**LEM domain-containing protein (ANKLE2), Gallus gallus**

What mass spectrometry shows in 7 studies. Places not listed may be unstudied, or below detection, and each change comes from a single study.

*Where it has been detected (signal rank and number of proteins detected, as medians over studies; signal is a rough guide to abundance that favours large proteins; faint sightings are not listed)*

* midbrain [#1300 of 5800 (1 study)]
* bursa of Fabricius (Gallus gallus with Reticuloendotheliosis virus) [#2000 of 5600 (1 study)]
* liver [#2100 of 5300 (1 study)]
* chondrogenic micromass culture [#2600 of 5900 (1 study)]
* DT40 cells [#2200 of 4100 (1 study)]
* brain [#4300 of 6300 (1 study)]

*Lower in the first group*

* day 6 vs day 1 of chondrogenic culture [chondrogenic micromass cultures from chicken embryonic limb bud chondroprogenitor cells]: quantified only in Day 1 (n=3)

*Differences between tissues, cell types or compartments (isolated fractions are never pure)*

* migrasomes (collagen) vs cell body [Gallus gallus embryo cells]: 1.4× lower (n=3)
* migrasomes (trypsin) vs cell body [Gallus gallus embryo cells]: 1.5× lower (n=2)